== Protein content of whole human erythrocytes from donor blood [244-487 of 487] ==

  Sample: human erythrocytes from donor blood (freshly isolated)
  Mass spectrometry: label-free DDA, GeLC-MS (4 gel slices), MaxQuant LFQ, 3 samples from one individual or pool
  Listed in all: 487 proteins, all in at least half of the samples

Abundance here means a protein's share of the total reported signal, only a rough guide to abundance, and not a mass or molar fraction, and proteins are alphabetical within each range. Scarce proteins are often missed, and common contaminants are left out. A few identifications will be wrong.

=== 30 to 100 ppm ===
Alpha-1B-glycoprotein (A1BG) [P04217]; ATP-binding cassette sub-family B member 6 (ABCB6) [Q9NP58]; Putative protein-lysine deacylase ABHD14B (ABHD14B) [Q96IU4]; Protein argonaute-2 (AGO2) [Q9UKV8]; Aldo-keto reductase family 1 member A1 (AKR1A1) [P14550]; Annexin A1 (ANXA1) [P04083]; Annexin A5 (ANXA5) [P08758]; AP-2 complex subunit beta (AP2B1/AP1B1) [P63010]; Apolipoprotein A-IV (APOA4) [P06727]; Adenine phosphoribosyltransferase (APRT) [P07741]; ADP-ribosylation factor 1 (ARF1/ARF3/ARF5/…) [P84077]; Arginase-1 (ARG1) [P05089]; Rho GDP-dissociation inhibitor 1 (ARHGDIA) [P52565]; V-type proton ATPase catalytic subunit A (ATP6V1A) [P38606]; Zinc-alpha-2-glycoprotein (AZGP1) [P25311]; BAG family molecular chaperone regulator 1 (BAG1) [Q99933]; Basal cell adhesion molecule (BCAM) [P50895]; Bleomycin hydrolase (BLMH) [Q13867]; Basigin (BSG) [P35613]; Complement C3 (C3) [P01024]; Adenylyl cyclase-associated protein 1 (CAP1) [Q01518]; Histone-arginine methyltransferase CARM1 (CARM1) [Q86X55]; Complement decay-accelerating factor (CD55) [P08174].
Lymphocyte function-associated antigen 3 (CD58) [P19256]; CD59 glycoprotein (CD59) [P13987]; Hsp90 co-chaperone Cdc37 (CDC37) [Q16543]; Complement factor H (CFH) [P08603]; CB1 cannabinoid receptor-interacting protein 1 (CNRIP1) [Q96F85]; COP9 signalosome complex subunit 2 (COPS2) [P61201]; COP9 signalosome complex subunit 4 (COPS4) [Q9BT78]; COP9 signalosome complex subunit 7a (COPS7A) [Q9UBW8]; COP9 signalosome complex subunit 7b (COPS7B) [Q9H9Q2]; Complement receptor type 1 (CR1) [P17927]; Cytokine receptor-like factor 3 (CRLF3) [Q8IUI8]; DCN1-like protein 1 (DCUN1D1) [Q96GG9]; DNA damage-binding protein 1 (DDB1) [Q16531]; D-dopachrome decarboxylase (DDT/DDTL) [P30046]; Neutrophil defensin 3 (DEFA3/DEFA1) [P59666]; Protein diaphanous homolog 1 (DIAPH1) [O60610]; 5-hydroxymethyl-dUMP N-hydrolase (DNPH1) [O43598]; Eukaryotic translation initiation factor 4B (EIF4B) [P23588]; Neutrophil elastase (ELANE) [P08246]; Endonuclease domain-containing 1 protein (ENDOD1) [O94919]; Endoplasmic reticulum resident protein 44 (ERP44) [Q9BS26]; Ezrin (EZR) [P15311]; Prothrombin (F2) [P00734].
Protein FAM114A2 (FAM114A2) [Q9NRY5]; Fermitin family homolog 3 (FERMT3) [Q86UX7]; Fumarate hydratase, mitochondrial (FH) [P07954]; Filamin-A (FLNA) [P21333]; Flotillin-2 (FLOT2) [Q14254]; Fibronectin (FN1) [P02751]; Fructosamine-3-kinase (FN3K) [Q9H479]; Fascin (FSCN1) [Q16658]; GTPase-activating protein and VPS9 domain-containing protein 1 (GAPVD1) [Q14C86]; Lactoylglutathione lyase (GLO1) [Q04760]; GMP reductase 1 (GMPR) [P36959]; COP9 signalosome complex subunit 1 (GPS1) [Q13098]; Glutathione peroxidase 1 (GPX1) [P07203]; Gelsolin (GSN) [P06396]; Glutathione reductase, mitochondrial (GSR) [P00390]; Hydroxyacylglutathione hydrolase, mitochondrial (HAGH) [Q16775]; Hemoglobin subunit mu (HBM) [Q6B0K9]; Hemoglobin subunit theta-1 (HBQ1) [P09105]; Hemoglobin subunit zeta (HBZ) [P02008]; Hepatoma-derived growth factor (HDGF) [P51858]; Heme-binding protein 2 (HEBP2) [Q9Y5Z4]; Adenosine 5'-monophosphoramidase HINT1 (HINT1) [P49773]; Heterogeneous nuclear ribonucleoprotein K (HNRNPK) [P61978].
Heat shock protein HSP 90-beta (HSP90AB1) [P08238]; Endoplasmin (HSP90B1) [P14625]; Insulin-degrading enzyme (IDE) [P14735]; Isocitrate dehydrogenase [NADP] cytoplasmic (IDH1) [O75874]; Immunoglobulin heavy constant mu (IGHM) [P01871]; Immunoglobulin kappa variable 3-20 (IGKV3-20/IGKV3D-20) [P01619]; Immunity-related GTPase family Q protein (IRGQ) [Q8WZA9]; Kell blood group glycoprotein (KEL) [P23276]; Kininogen-1 (KNG1) [P01042]; LIM and SH3 domain protein 1 (LASP1) [Q14847]; Phospholysine phosphohistidine inorganic pyrophosphate phosphatase (LHPP) [Q9H008]; Protein LZIC (LZIC) [Q8WZA0]; Myeloperoxidase (MPO) [P05164]; Myotrophin (MTPN) [P58546]; Myosin-9 (MYH9) [P35579]; Myosin light chain 4 (MYL4) [P12829]; Alpha-soluble NSF attachment protein (NAPA) [P54920]; Nucleoside diphosphate kinase B (NME2/NME2P1) [P22392]; Puromycin-sensitive aminopeptidase-like protein (NPEPPSL1/NPEPPS) [A6NEC2]; Vesicle-fusing ATPase (NSF) [P46459]; Nuclear transport factor 2 (NUTF2) [P61970]; Optineurin (OPTN) [Q96CV9]; Ubiquitin thioesterase OTUB1 (OTUB1) [Q96FW1].
Serine/threonine-protein kinase OSR1 (OXSR1) [O95747]; Protein disulfide-isomerase (P4HB) [P07237]; Proliferation-associated protein 2G4 (PA2G4) [Q9UQ80]; Bifunctional phosphoribosylaminoimidazole carboxylase/phosphoribosylaminoimidazole succinocarboxamide synthetase (PAICS) [P22234]; Poly(rC)-binding protein 1 (PCBP1) [Q15365]; Protein disulfide-isomerase A3 (PDIA3) [P30101]; Protein disulfide-isomerase A6 (PDIA6) [Q15084]; ATP-dependent 6-phosphofructokinase, liver type (PFKL) [P17858]; Peptidyl-prolyl cis-trans isomerase NIMA-interacting 1 (PIN1) [Q13526]; Phosphatidylinositol 5-phosphate 4-kinase type-2 alpha (PIP4K2A) [P48426]; Protein phosphatase 1 regulatory subunit 7 (PPP1R7) [Q15435]; Serine/threonine-protein phosphatase 2A catalytic subunit alpha isoform (PPP2CA/PPP2CB) [P67775]; Serine/threonine-protein phosphatase 6 regulatory subunit 1 (PPP6R1) [Q9UPN7]; cAMP-dependent protein kinase type I-alpha regulatory subunit (PRKAR1A) [P10644]; Ribose-phosphate pyrophosphokinase 1 (PRPS1/PRPS2/PRPS1L1) [P60891]; Phosphoribosyl pyrophosphate synthase-associated protein 1 (PRPSAP1) [Q14558]; Phosphoribosyl pyrophosphate synthase-associated protein 2 (PRPSAP2) [O60256]; Myeloblastin (PRTN3) [P24158]; Proteasome subunit alpha type-1 (PSMA1) [P25786]; Proteasome subunit alpha type-5 (PSMA5) [P28066]; Proteasome subunit alpha type-6 (PSMA6) [P60900]; Proteasome subunit alpha type-7 (PSMA7) [O14818]; Proteasome subunit beta type-3 (PSMB3) [P49720].
26S proteasome regulatory subunit 7 (PSMC2) [P35998]; 26S proteasome non-ATPase regulatory subunit 14 (PSMD14) [O00487]; 26S proteasome non-ATPase regulatory subunit 3 (PSMD3) [O43242]; 26S proteasome non-ATPase regulatory subunit 7 (PSMD7) [P51665]; Serine/threonine-protein phosphatase 2A activator (PTPA) [Q15257]; Transcriptional activator protein Pur-alpha (PURA) [Q00577]; Ras-related protein Rab-1B (RAB1B/RAB1C/RAB1A) [Q9H0U4]; UV excision repair protein RAD23 homolog B (RAD23B) [P54727]; Ran GTPase-activating protein 1 (RANGAP1) [P46060]; Oligoribonuclease, mitochondrial (REXO2) [Q9Y3B8]; RuvB-like 2 (RUVBL2) [Q9Y230]; Sec1 family domain-containing protein 1 (SCFD1) [Q8WVM8]; Alpha-1-antichymotrypsin (SERPINA3) [P01011]; Antithrombin-III (SERPINC1) [P01008]; Small glutamine-rich tetratricopeptide repeat-containing protein alpha (SGTA) [O43765]; SH3 domain-binding glutamic acid-rich-like protein 3 (SH3BGRL3) [Q9H299]; S-phase kinase-associated protein 1 (SKP1) [P63208]; Equilibrative nucleoside transporter 1 (SLC29A1) [Q99808]; Spectrin alpha chain, non-erythrocytic 1 (SPTAN1) [Q13813]; Threonine--tRNA ligase 1, cytoplasmic (TARS1) [P26639]; Telomerase protein component 1 (TEP1) [Q99973]; Thimet oligopeptidase (THOP1) [P52888]; Tropomyosin alpha-1 chain (TPM1) [P09493].
Tropomyosin beta chain (TPM2) [P07951]; Tripeptidyl-peptidase 2 (TPP2) [P29144]; Translin (TSN) [Q15631]; Transthyretin (TTR) [P02766]; Tubulin beta-4B chain (TUBB4B/TUBB4A) [P68371]; Ubiquitin-conjugating enzyme E2 N (UBE2N/UBE2NL) [P61088]; Ubiquitin-conjugating enzyme E2 variant 1 (UBE2V1) [Q13404]; UBX domain-containing protein 1 (UBXN1) [Q04323]; UTP--glucose-1-phosphate uridylyltransferase (UGP2) [Q16851]; Vinculin (VCL) [P18206]; Vimentin (VIM) [P08670]; Vacuolar protein sorting-associated protein 4A (VPS4A/VPS4B/FIGNL1) [Q9UN37]; Vitronectin (VTN) [P04004]; Serine/threonine-protein kinase WNK1 (WNK1) [Q9H4A3]; Exportin-7 (XPO7) [Q9UIA9]; 14-3-3 protein beta/alpha (YWHAB) [P31946].

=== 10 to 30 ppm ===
Angiotensinogen (AGT) [P01019]; Annexin A3 (ANXA3) [P12429]; Apolipoprotein A-II (APOA2) [P02652]; Rho GDP-dissociation inhibitor 2 (ARHGDIB) [P52566]; Plasma membrane calcium-transporting ATPase 4 (ATP2B4) [P23634]; Bactericidal permeability-increasing protein (BPI) [P17213]; Calreticulin (CALR) [P27797]; F-actin-capping protein subunit beta (CAPZB) [P47756]; Cell division control protein 42 homolog (CDC42) [P60953]; Chloride intracellular channel protein 1 (CLIC1) [O00299]; Clathrin light chain A (CLTA) [P09496]; Clusterin (CLU) [P10909]; UMP-CMP kinase (CMPK1) [P30085]; COP9 signalosome complex subunit 8 (COPS8) [Q99627]; Ceruloplasmin (CP) [P00450]; Cystatin-B (CSTB) [P04080]; Cytochrome b5 (CYB5A) [P00167]; CXXC motif containing zinc binding protein (CZIB) [Q9NWV4]; Thymidylate kinase (DTYMK) [P23919]; Eosinophil peroxidase (EPX) [P11678]; Erythroid membrane-associated protein (ERMAP) [Q96PL5].
Peptidyl-prolyl cis-trans isomerase FKBP1A (FKBP1A) [P62942]; Flotillin-1 (FLOT1) [O75955]; Ketosamine-3-kinase (FN3KRP) [Q9HA64]; Neutral alpha-glucosidase AB (GANAB) [Q14697]; Vitamin D-binding protein (GC) [P02774]; Glutathione S-transferase theta-1 (GSTT1) [P30711]; Guanylate kinase (GUK1) [Q16774]; Histone H2B type 1-L (H2BC13/H2BC14/H2BC15/…) [Q99880]; Histone H3.3 (H3-3A/H3C15/H3-4/…) [P84243]; Hepatocyte growth factor-regulated tyrosine kinase substrate (HGS) [O14964]; E3 ubiquitin-protein ligase HUWE1 (HUWE1) [Q7Z6Z7]; Importin-5 (IPO5) [O00410]; Inter-alpha-trypsin inhibitor heavy chain H4 (ITIH4) [Q14624]; Importin subunit alpha-7 (KPNA6/KPNA1/KPNA5) [O60684]; Glutathione S-transferase LANCL1 (LANCL1) [O43813]; Lysozyme C (LYZ) [P61626]; Microtubule-associated protein RP/EB family member 1 (MAPRE1) [Q15691]; Uroporphyrinogen-III synthase (Mgu) [P10746]; Matrix metalloproteinase-9 (MMP9) [P14780]; S-methyl-5'-thioadenosine phosphorylase (MTAP) [Q13126]; Prefoldin subunit 2 (PFDN2) [Q9UHV9].
Protein phosphatase 1A (PPM1A) [P35813]; Serine/threonine-protein phosphatase 2A 65 kDa regulatory subunit A beta isoform (PPP2R1B) [P30154]; Protein arginine N-methyltransferase 5 (PRMT5) [O14744]; Proteasome subunit alpha type-3 (PSMA3) [P25788]; Proteasome subunit alpha type-4 (PSMA4) [P25789]; Proteasome subunit beta type-1 (PSMB1) [P20618]; Proteasome subunit beta type-5 (PSMB5) [P28074]; Proteasome subunit beta type-6 (PSMB6) [P28072]; 26S proteasome non-ATPase regulatory subunit 10 (PSMD10) [O75832]; 26S proteasome non-ATPase regulatory subunit 12 (PSMD12) [O00232]; 26S proteasome non-ATPase regulatory subunit 6 (PSMD6) [Q15008]; Dihydropteridine reductase (QDPR) [P09417]; Ras-related protein Rab-11B (RAB11B/RAB11A) [Q15907]; Ras-related protein Rab-39A (RAB39A/RAB6B/RAB6A) [Q14964]; Ras-related C3 botulinum toxin substrate 1 (RAC1/RAC3) [P63000]; Ras-related protein Rap-2b (RAP2B) [P61225]; Ribulose-phosphate 3-epimerase (RPE) [Q96AT9]; Ribose-5-phosphate isomerase (RPIA) [P49247]; Semaphorin-7A (SEMA7A) [O75326]; Sorbitol dehydrogenase (SORD) [Q00796]; Thiol S-methyltransferase TMT1A (TMT1A) [Q9H8H3].
Translationally-controlled tumor protein (TPT1) [P13693]; Tubulin alpha-1B chain (TUBA1B/TUBA1C/TUBA1A/…) [P68363]; Thioredoxin domain-containing protein 17 (TXNDC17) [Q9BRA2]; Ubiquitin-like modifier-activating enzyme 5 (UBA5) [Q9GZZ9]; Ubiquitin-conjugating enzyme E2 K (UBE2K) [P61086]; Ubiquitin carboxyl-terminal hydrolase isozyme L3 (UCHL3) [P15374]; WW domain-binding protein 2 (WBP2) [Q969T9]; 14-3-3 protein theta (YWHAQ) [P27348].

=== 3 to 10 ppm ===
Uncharacterized protein C9orf40 (C9orf40) [Q8IXQ3]; Cell adhesion molecule CEACAM8 (CEACAM8) [P31997]; Cathepsin G (CTSG) [P08311]; Elongation factor 1-alpha 1 (EEF1A1/EEF1A1P5/EEF1A2) [P68104]; Fatty acid-binding protein 5 (FABP5) [Q01469]; Golgi-associated plant pathogenesis-related protein 1 (GLIPR2) [Q9H4G4]; Guanine nucleotide-binding protein G(s) subunit alpha isoforms XLas (GNAS) [Q5JWF2]; Histone H1.2 (H1-2/H1-4/H1-3) [P16403].
Histone H2A type 1-J (H2AC14/H2AC12/H2AJ/…) [Q99878]; Heterogeneous nuclear ribonucleoprotein R (HNRNPR) [O43390]; Inosine triphosphate pyrophosphatase (ITPA) [Q9BY32]; Junction plakoglobin (JUP) [P14923]; Neutrophil gelatinase-associated lipocalin (LCN2) [P80188]; Nascent polypeptide-associated complex subunit alpha (NACA) [Q13765]; Proteasome subunit beta type-7 (PSMB7) [Q99436]; Regulator of G-protein signaling 10 (RGS10) [O43665].
Serpin B6 (SERPINB6) [P35237]; Sorting nexin-2 (SNX2) [O60749]; 14-3-3 protein gamma (YWHAG) [P61981].